== fbp, Fructose-1,6-bisphosphatase class 3, Bacteroides thetaiotaomicron ==

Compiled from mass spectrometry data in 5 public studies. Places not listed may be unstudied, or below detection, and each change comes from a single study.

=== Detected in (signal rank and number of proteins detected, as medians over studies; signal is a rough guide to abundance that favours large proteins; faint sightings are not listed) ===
  cultured cells	#450 of 1900 (4 studies, 280 to 1000)
  cultured cells (Bacteroides thetaiotaomicron with Agathobacter rectalis)	#1100 of 2000 (1 study)

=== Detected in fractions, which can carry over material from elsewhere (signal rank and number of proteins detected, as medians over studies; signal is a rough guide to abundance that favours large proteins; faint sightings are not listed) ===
  cultured cells, membranes	#920 of 3200 (1 study)

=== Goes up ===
  BT1221 (G6PDH) deletion vs wild type, in whole cells of Bacteroides thetaiotaomicron VPI-5482: 3.3-fold (n=6)
  rokA (glucokinase) deletion vs wild type, in whole cells of Bacteroides thetaiotaomicron VPI-5482: 2.1-fold (n=5)